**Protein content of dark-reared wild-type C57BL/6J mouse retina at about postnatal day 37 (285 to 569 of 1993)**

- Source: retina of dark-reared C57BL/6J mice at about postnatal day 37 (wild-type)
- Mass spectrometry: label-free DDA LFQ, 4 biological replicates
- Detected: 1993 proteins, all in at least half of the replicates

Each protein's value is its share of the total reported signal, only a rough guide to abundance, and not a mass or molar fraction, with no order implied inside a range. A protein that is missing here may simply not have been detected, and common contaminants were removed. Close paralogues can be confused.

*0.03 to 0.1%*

| Gene | Protein id | Name |
| --- | --- | --- |
| Acat1 | Q8QZT1 | Acetyl-CoA acetyltransferase, mitochondrial |
| Acly | Q91V92 | ATP-citrate synthase |
| Actr1a | P61164 | Alpha-centractin |
| Add1 | Q9QYC0 | Alpha-adducin |
| Adh5 | P28474 | Alcohol dehydrogenase class-3 |
| Ahcyl1 | Q80SW1 | S-adenosylhomocysteine hydrolase-like protein 1 |
| Aldh1a1 | P24549 | Aldehyde dehydrogenase 1A1 |
| Amph | Q7TQF7 | Amphiphysin |
| Ap2a1 | P17426 | AP-2 complex subunit alpha-1 |
| Ap2b1 | Q9DBG3 | AP-2 complex subunit beta |
| Ap2m1 | P84091 | AP-2 complex subunit mu |
| Arl3 | Q9WUL7 | ADP-ribosylation factor-like protein 3 |
| Atp2b1 | G5E829 | Plasma membrane calcium-transporting ATPase 1 |
| Atp5mk | Q78IK2 | ATP synthase F(0) complex subunit k, mitochondrial |
| Atp6v0d1 | P51863 | V-type proton ATPase subunit d 1 |
| Atp6v1c1 | Q9Z1G3 | V-type proton ATPase subunit C 1 |
| Atp6v1g1 | Q9CR51 | V-type proton ATPase subunit G 1 |
| Atp6v1h | Q8BVE3 | V-type proton ATPase subunit H |
| Camk2d | Q6PHZ2 | Calcium/calmodulin-dependent protein kinase type II subunit delta |
| Capza2 | P47754 | F-actin-capping protein subunit alpha-2 |
| Capzb | P47757 | F-actin-capping protein subunit beta |
| Cbr1 | P48758 | Carbonyl reductase [NADPH] 1 |
| Cbx1 | P83917 | Chromobox protein homolog 1 |
| Cbx3 | P23198 | Chromobox protein homolog 3 |
| Cct2 | P80314 | T-complex protein 1 subunit beta |
| Cct3 | P80318 | T-complex protein 1 subunit gamma |
| Cct4 | P80315 | T-complex protein 1 subunit delta |
| Cct5 | P80316 | T-complex protein 1 subunit epsilon |
| Cct6a | P80317 | T-complex protein 1 subunit zeta |
| Cct7 | P80313 | T-complex protein 1 subunit eta |
| Cct8 | P42932 | T-complex protein 1 subunit theta |
| Cirbp | P60824 | Cold-inducible RNA-binding protein |
| Cltb | Q6IRU5 | Clathrin light chain B |
| Cngb1 | E1AZ71 | Cyclic nucleotide-gated channel beta-1 |
| Cox5a | P12787 | Cytochrome c oxidase subunit 5A, mitochondrial |
| Cplx2 | P84086 | Complexin-2 |
| Crocc | Q8CJ40 | Rootletin |
| Ctsd | P18242 | Cathepsin D |
| Cyc1 | Q9D0M3 | Cytochrome c1, heme protein, mitochondrial |
| Ddx1 | Q91VR5 | ATP-dependent RNA helicase DDX1 |
| Dek | Q7TNV0 | Protein DEK |
| Dhx9 | O70133 | ATP-dependent RNA helicase A |
| Dlst | Q9D2G2 | Dihydrolipoyllysine-residue succinyltransferase component of 2-oxoglutarate dehydrogenase complex, mitochondrial |
| Dnajc5 | P60904 | DnaJ homolog subfamily C member 5 |
| Dpysl5 | Q9EQF6 | Dihydropyrimidinase-related protein 5 |
| Dync1h1 | Q9JHU4 | Cytoplasmic dynein 1 heavy chain 1 |
| Dynll2 | Q9D0M5 | Dynein light chain 2, cytoplasmic |
| Eef1a2 | P62631 | Elongation factor 1-alpha 2 |
| Eif5a/Eif5a2 | P63242 | Eukaryotic translation initiation factor 5A-1 |
| Epb41 | P48193 | Protein 4.1 |
| Esd | Q9R0P3 | S-formylglutathione hydrolase |
| Fabp5 | Q05816 | Fatty acid-binding protein 5 |
| Fkbp4 | P30416 | Peptidyl-prolyl cis-trans isomerase FKBP4 |
| Fscn1 | Q61553 | Fascin |
| Gfap | P03995 | Glial fibrillary acidic protein |
| Gls | D3Z7P3 | Glutaminase kidney isoform, mitochondrial |
| Gnb2 | P62880 | Guanine nucleotide-binding protein G(I)/G(S)/G(T) subunit beta-2 |
| Gnb5 | P62881 | Guanine nucleotide-binding protein subunit beta-5 |
| Gng2 | P63213 | Guanine nucleotide-binding protein G(I)/G(S)/G(O) subunit gamma-2 |
| Gpx4 | O70325 | Phospholipid hydroperoxide glutathione peroxidase GPX4 |
| H1-4 | P43274 | Histone H1.4 |
| Hacd3 | Q8K2C9 | Very-long-chain (3R)-3-hydroxyacyl-CoA dehydratase 3 |
| Hint1 | P70349 | Adenosine 5'-monophosphoramidase HINT1 |
| Hnrnpr | Q8VHM5 | Heterogeneous nuclear ribonucleoprotein Q |
| Hnrnpul2 | Q00PI9 | Heterogeneous nuclear ribonucleoprotein U-like protein 2 |
| Hspa4 | Q61316 | Heat shock 70 kDa protein 4 |
| Hspa4l | P48722 | Heat shock 70 kDa protein 4L |
| Hspa5 | P20029 | Endoplasmic reticulum chaperone BiP |
| Hspa9 | P38647 | Stress-70 protein, mitochondrial |
| Idh1 | O88844 | Isocitrate dehydrogenase [NADP] cytoplasmic |
| Idh3b | Q91VA7 | Isocitrate dehydrogenase |
| Immt | Q8CAQ8 | MICOS complex subunit Mic60 |
| Impa1 | O55023 | Inositol monophosphatase 1 |
| Khdrbs1 | Q60749 | KH domain-containing, RNA-binding, signal transduction-associated protein 1 |
| Khsrp | Q3U0V1 | Far upstream element-binding protein 2 |
| Lasp1 | Q61792 | LIM and SH3 domain protein 1 |
| Lin7a | Q8JZS0 | Protein lin-7 homolog A |
| Lsamp | Q8BLK3 | Limbic system-associated membrane protein |
| Macroh2a1 | Q9QZQ8 | Core histone macro-H2A.1 |
| Map1b | P14873 | Microtubule-associated protein 1B |
| Mapre3 | Q6PER3 | Microtubule-associated protein RP/EB family member 3 |
| Mpp2 | Q9WV34 | MAGUK p55 subfamily member 2 |
| Myef2 | Q8C854 | Myelin expression factor 2 |
| Ndrg2 | Q9QYG0 | Protein NDRG2 |
| Ndufa12 | Q7TMF3 | NADH dehydrogenase [ubiquinone] 1 alpha subcomplex subunit 12 |
| Ndufs1 | Q91VD9 | NADH-ubiquinone oxidoreductase 75 kDa subunit, mitochondrial |
| Ndufs3 | Q9DCT2 | NADH dehydrogenase [ubiquinone] iron-sulfur protein 3, mitochondrial |
| Ndufv1 | Q91YT0 | NADH dehydrogenase [ubiquinone] flavoprotein 1, mitochondrial |
| Nipsnap2 | O55126 | Protein NipSnap homolog 2 |
| Nme1 | P15532 | Nucleoside diphosphate kinase A |
| Ogdh | Q60597 | 2-oxoglutarate dehydrogenase complex component E1 |
| P4hb | P09103 | Protein disulfide-isomerase |
| Pacsin2 | Q9WVE8 | Protein kinase C and casein kinase substrate in neurons protein 2 |
| Pcbp2 | Q61990 | Poly(rC)-binding protein 2 |
| Pdha1 | P35486 | Pyruvate dehydrogenase E1 component subunit alpha, somatic form, mitochondrial |
| Pdhb | Q9D051 | Pyruvate dehydrogenase E1 component subunit beta, mitochondrial |
| Pdxk | Q8K183 | Pyridoxal kinase |
| Pfn1 | P62962 | Profilin-1 |
| Pgd | Q9DCD0 | 6-phosphogluconate dehydrogenase, decarboxylating |
| Pgm1 | Q9D0F9 | Phosphoglucomutase-1 |
| Phb2 | O35129 | Prohibitin-2 |
| Ppp2ca | P63330 | Serine/threonine-protein phosphatase 2A catalytic subunit alpha isoform |
| Prdx3 | P20108 | Thioredoxin-dependent peroxide reductase, mitochondrial |
| Prkar2a | P12367 | cAMP-dependent protein kinase type II-alpha regulatory subunit |
| Prpf19 | Q99KP6 | Pre-mRNA-processing factor 19 |
| Psma5 | Q9Z2U1 | Proteasome subunit alpha type-5 |
| Psma7 | Q9Z2U0 | Proteasome subunit alpha type-7 |
| Psmb6 | Q60692 | Proteasome subunit beta type-6 |
| Purb | O35295 | Transcriptional regulator protein Pur-beta |
| Pygm | Q9WUB3 | Glycogen phosphorylase, muscle form |
| Qdpr | Q8BVI4 | Dihydropteridine reductase |
| Rab11b/Rab11a | P46638 | Ras-related protein Rab-11B |
| Rac1/Rac2/Rac3 | P63001 | Ras-related C3 botulinum toxin substrate 1 |
| Rack1 | P68040 | Small ribosomal subunit protein RACK1 |
| Reep6 | Q9JM62 | Receptor expression-enhancing protein 6 |
| Rgs9bp | Q148R9 | Regulator of G-protein signaling 9-binding protein |
| Rpl11 | Q9CXW4 | Large ribosomal subunit protein uL5 |
| Rpl12 | P35979 | Large ribosomal subunit protein uL11 |
| Rplp0 | P14869 | Large ribosomal subunit protein uL10 |
| Rps14 | P62264 | Small ribosomal subunit protein uS11 |
| Rps20 | P60867 | Small ribosomal subunit protein uS10 |
| Rps27 | Q6ZWU9 | Small ribosomal subunit protein eS27 |
| Rtn1 | Q8K0T0 | Reticulon-1 |
| Sarnp | Q9D1J3 | SAP domain-containing ribonucleoprotein |
| Scamp5 | Q9JKD3 | Secretory carrier-associated membrane protein 5 |
| Scrn1 | Q9CZC8 | Secernin-1 |
| Sdha | Q8K2B3 | Succinate dehydrogenase [ubiquinone] flavoprotein subunit, mitochondrial |
| Sec22b | O08547 | Vesicle-trafficking protein SEC22b |
| Septin7 | O55131 | Septin-7 |
| Slc1a2 | P43006 | Excitatory amino acid transporter 2 |
| Slc25a11 | Q9CR62 | Mitochondrial 2-oxoglutarate/malate carrier protein |
| Slc25a12 | Q8BH59 | Electrogenic aspartate/glutamate antiporter SLC25A12, mitochondrial |
| Slc25a22 | Q9D6M3 | Mitochondrial glutamate carrier 1 |
| Slc32a1 | O35633 | Vesicular inhibitory amino acid transporter |
| Slc3a2 | P10852 | Amino acid transporter heavy chain SLC3A2 |
| Slmap | Q3URD3 | Sarcolemmal membrane-associated protein |
| Snap91 | Q61548 | Clathrin coat assembly protein AP180 |
| Snrpd3 | P62320 | Small nuclear ribonucleoprotein Sm D3 |
| Sptbn1 | Q62261 | Spectrin beta chain, non-erythrocytic 1 |
| Srsf7 | Q8BL97 | Serine/arginine-rich splicing factor 7 |
| St13 | Q99L47 | Hsc70-interacting protein |
| Stip1 | Q60864 | Stress-induced-phosphoprotein 1 |
| Stmn1 | P54227 | Stathmin |
| Sucla2 | Q9Z2I9 | Succinate--CoA ligase [ADP-forming] subunit beta, mitochondrial |
| Sv2b | Q8BG39 | Synaptic vesicle glycoprotein 2B |
| Tceal5 | Q8CCT4 | Transcription elongation factor A protein-like 5 |
| Tcp1 | P11983 | T-complex protein 1 subunit alpha |
| Tf | Q921I1 | Serotransferrin |
| Tmpo | Q61029 | Lamina-associated polypeptide 2, isoforms beta/delta/epsilon/gamma |
| Tpm3 | P21107 | Tropomyosin alpha-3 chain |
| Tpt1 | P63028 | Translationally-controlled tumor protein |
| Trim28 | Q62318 | Transcription intermediary factor 1-beta |
| Tsn | Q62348 | Translin |
| Tubb3 | Q9ERD7 | Tubulin beta-3 chain |
| Tubb4a | Q9D6F9 | Tubulin beta-4A chain |
| Tufm | Q8BFR5 | Elongation factor Tu, mitochondrial |
| Ube2v2/Ube2v1 | Q9D2M8 | Ubiquitin-conjugating enzyme E2 variant 2 |
| Uqcr10 | Q8R1I1 | Cytochrome b-c1 complex subunit 9 |
| Uqcrb | Q9D855 | Cytochrome b-c1 complex subunit 7 |
| Uqcrh | P99028 | Cytochrome b-c1 complex subunit 6, mitochondrial |
| Wdr1 | O88342 | WD repeat-containing protein 1 |

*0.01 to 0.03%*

| Gene | Accession | Protein |
| --- | --- | --- |
| Abca4 | O35600 | Retinal-specific phospholipid-transporting ATPase ABCA4 |
| Acp1 | Q9D358 | Low molecular weight phosphotyrosine protein phosphatase |
| Actr3 | Q99JY9 | Actin-related protein 3 |
| Akr1a1 | Q9JII6 | Aldo-keto reductase family 1 member A1 |
| Akr1b1 | P45376 | Aldo-keto reductase family 1 member B1 |
| Aldh5a1 | Q8BWF0 | Succinate-semialdehyde dehydrogenase, mitochondrial |
| Ap1b1 | O35643 | AP-1 complex subunit beta-1 |
| Ap2a2 | P17427 | AP-2 complex subunit alpha-2 |
| Apex1 | P28352 | DNA repair nuclease/redox regulator APEX1 |
| Atp1b3 | P97370 | Sodium/potassium-transporting ATPase subunit beta-3 |
| Atp2a2 | O55143 | Sarcoplasmic/endoplasmic reticulum calcium ATPase 2 |
| Atp5mg | Q9CPQ8 | ATP synthase F(0) complex subunit g, mitochondrial |
| Bin1 | O08539 | Myc box-dependent-interacting protein 1 |
| Bpnt1 | A0A1B0GRV0 | 3'(2'),5'-bisphosphate nucleotidase 1 |
| C1qbp | O35658 | Complement component 1 Q subcomponent-binding protein, mitochondrial |
| Ca14 | Q9WVT6 | Carbonic anhydrase 14 |
| Cadps | Q80TJ1 | Calcium-dependent secretion activator 1 |
| Cand1 | Q6ZQ38 | Cullin-associated NEDD8-dissociated protein 1 |
| Cdh2 | P15116 | Cadherin-2 |
| Cds2 | Q99L43 | Phosphatidate cytidylyltransferase 2 |
| Chchd3 | Q9CRB9 | MICOS complex subunit Mic19 |
| Cnga1 | P29974 | Cyclic nucleotide-gated channel alpha-1 |
| Ddt | O35215 | D-dopachrome decarboxylase |
| Dpysl4 | O35098 | Dihydropyrimidinase-related protein 4 |
| Dynlrb1 | P62627 | Dynein light chain roadblock-type 1 |
| Eef1g | Q9D8N0 | Elongation factor 1-gamma |
| Eif4a3 | Q91VC3 | Eukaryotic initiation factor 4A-III |
| Elob | P62869 | Elongin-B |
| Erlin2 | Q8BFZ9 | Erlin-2 |
| Etfa | Q99LC5 | Electron transfer flavoprotein subunit alpha, mitochondrial |
| Ewsr1 | Q61545 | RNA-binding protein EWS |
| Fam98b | Q80VD1 | Protein FAM98B |
| Fkbp1a | P26883 | Peptidyl-prolyl cis-trans isomerase FKBP1A |
| Ganab | Q8BHN3 | Neutral alpha-glucosidase AB |
| Gdi2 | Q61598 | Rab GDP dissociation inhibitor beta |
| Glod4 | Q9CPV4 | Glyoxalase domain-containing protein 4 |
| Glud1 | P26443 | Glutamate dehydrogenase 1, mitochondrial |
| Gpr37 | Q9QY42 | Prosaposin receptor GPR37 |
| Gsta4 | P24472 | Glutathione S-transferase A4 |
| Hibadh | Q99L13 | 3-hydroxyisobutyrate dehydrogenase, mitochondrial |
| Hk2 | O08528 | Hexokinase-2 |
| Hmgb3 | O54879 | High mobility group protein B3 |
| Hnrnpf | Q9Z2X1 | Heterogeneous nuclear ribonucleoprotein F |
| Hnrnph3 | D3YWT1 | Heterogeneous nuclear ribonucleoprotein H3 |
| Igsf8 | Q8R366 | Immunoglobulin superfamily member 8 |
| Kiaa0513 | Q8R0A7 | Uncharacterized protein KIAA0513 |
| Lgalsl | Q8VED9 | Galectin-related protein |
| Lmna | P48678 | Prelamin-A/C |
| Lta4h | P24527 | Leukotriene A-4 hydrolase |
| Luc7l2 | Q7TNC4 | Putative RNA-binding protein Luc7-like 2 |
| Map6 | Q7TSJ2 | Microtubule-associated protein 6 |
| Msn | P26041 | Moesin |
| Myl6 | Q60605 | Myosin light polypeptide 6 |
| Naca | P70670 | Nascent polypeptide-associated complex subunit alpha, muscle-specific form |
| Nap1l1 | P28656 | Nucleosome assembly protein 1-like 1 |
| Napb | P28663 | Beta-soluble NSF attachment protein |
| Ndufa10 | Q99LC3 | NADH dehydrogenase [ubiquinone] 1 alpha subcomplex subunit 10, mitochondrial |
| Ndufa13 | Q9ERS2 | NADH dehydrogenase [ubiquinone] 1 alpha subcomplex subunit 13 |
| Ndufa7 | Q9Z1P6 | NADH dehydrogenase [ubiquinone] 1 alpha subcomplex subunit 7 |
| Ndufs2 | Q91WD5 | NADH dehydrogenase [ubiquinone] iron-sulfur protein 2, mitochondrial |
| Ndufs4 | Q9CXZ1 | NADH dehydrogenase [ubiquinone] iron-sulfur protein 4, mitochondrial |
| Ndufs6 | P52503 | NADH dehydrogenase [ubiquinone] iron-sulfur protein 6, mitochondrial |
| Nebl | Q9DC07 | LIM zinc-binding domain-containing Nebulette |
| Ntm | Q99PJ0 | Neurotrimin |
| Oxct1 | Q9D0K2 | Succinyl-CoA:3-ketoacid coenzyme A transferase 1, mitochondrial |
| Pa2g4 | P50580 | Proliferation-associated protein 2G4 |
| Pabpc1 | P29341 | Polyadenylate-binding protein 1 |
| Pcnp | Q6P8I4 | PEST proteolytic signal-containing nuclear protein |
| Pcp2 | P12660 | Purkinje cell protein 2 |
| Pdxp | P60487 | Chronophin |
| Pfn2 | Q9JJV2 | Profilin-2 |
| Phb1 | P67778 | Prohibitin 1 |
| Pitpna | P53810 | Phosphatidylinositol transfer protein alpha isoform |
| Pkp4 | Q68FH0 | Plakophilin-4 |
| Ppp1cc | P63087 | Serine/threonine-protein phosphatase PP1-gamma catalytic subunit |
| Prkaca | P05132 | cAMP-dependent protein kinase catalytic subunit alpha |
| Prkca | Q4VA93 | Protein kinase C |
| Prkcsh | O08795 | Glucosidase 2 subunit beta |
| Psma1 | Q9R1P4 | Proteasome subunit alpha type-1 |
| Psma3 | O70435 | Proteasome subunit alpha type-3 |
| Psma4 | Q9R1P0 | Proteasome subunit alpha type-4 |
| Psma6 | Q9QUM9 | Proteasome subunit alpha type-6 |
| Psmb7 | P70195 | Proteasome subunit beta type-7 |
| Ptbp2 | Q91Z31 | Polypyrimidine tract-binding protein 2 |
| Pygb | Q8CI94 | Glycogen phosphorylase, brain form |
| Rab14 | Q91V41 | Ras-related protein Rab-14 |
| Rab2a | P53994 | Ras-related protein Rab-2A |
| Rab7a | P51150 | Ras-related protein Rab-7a |
| Rab8a | P55258 | Ras-related protein Rab-8A |
| Raly | Q64012 | RNA-binding protein Raly |
| Ranbp1 | P34022 | Ran-specific GTPase-activating protein |
| Rap1b | Q99JI6 | Ras-related protein Rap-1b |
| Rbbp4 | Q60972 | Histone-binding protein RBBP4 |
| Rcn2 | Q8BP92 | Reticulocalbin-2 |
| Rgs9 | O54828 | Regulator of G-protein signaling 9 |
| Rhoa | Q9QUI0 | Transforming protein RhoA |
| Rhot1 | Q8BG51 | Mitochondrial Rho GTPase 1 |
| Rps12 | P63323 | Small ribosomal subunit protein eS12 |
| Rps19 | Q9CZX8 | Small ribosomal subunit protein eS19 |
| Rps3 | P62908 | Small ribosomal subunit protein uS3 |
| Rufy3 | Q9D394 | Protein RUFY3 |
| Sdhb | Q9CQA3 | Succinate dehydrogenase [ubiquinone] iron-sulfur subunit, mitochondrial |
| Septin5 | Q9Z2Q6 | Septin-5 |
| Serpina3k | P07759 | Serine protease inhibitor A3K |
| Skp1 | Q9WTX5 | S-phase kinase-associated protein 1 |
| Slc17a7 | A0A1B0GRU0 | Vesicular glutamate transporter 1 |
| Smim40 | A0A2I3BQC3 | Small integral membrane protein 40 |
| Snrpn/Snrpb | P63163 | Small nuclear ribonucleoprotein-associated protein N |
| Spr | Q64105 | Sepiapterin reductase |
| Srsf10 | Q9R0U0 | Serine/arginine-rich splicing factor 10 |
| Srsf5 | O35326 | Serine/arginine-rich splicing factor 5 |
| Suclg1 | Q9WUM5 | Succinate--CoA ligase [ADP/GDP-forming] subunit alpha, mitochondrial |
| Syn1 | O88935 | Synapsin-1 |
| Synj1 | Q8CHC4 | Synaptojanin-1 |
| Tmsb4x | P20065 | Thymosin beta-4 |
| Tomm70 | Q9CZW5 | Mitochondrial import receptor subunit TOM70 |
| Tppp | Q7TQD2 | Tubulin polymerization-promoting protein |
| Ttr | P07309 | Transthyretin |
| Uba2 | Q9Z1F9 | SUMO-activating enzyme subunit 2 |
| Unc119 | Q9Z2R6 | Protein unc-119 homolog A |
| Vapa | Q9WV55 | Vesicle-associated membrane protein-associated protein A |
| Vapb | Q9QY76 | Vesicle-associated membrane protein-associated protein B |
| Vat1l | Q80TB8 | Synaptic vesicle membrane protein VAT-1 homolog-like |
| Ybx3 | Q9JKB3 | Y-box-binding protein 3 |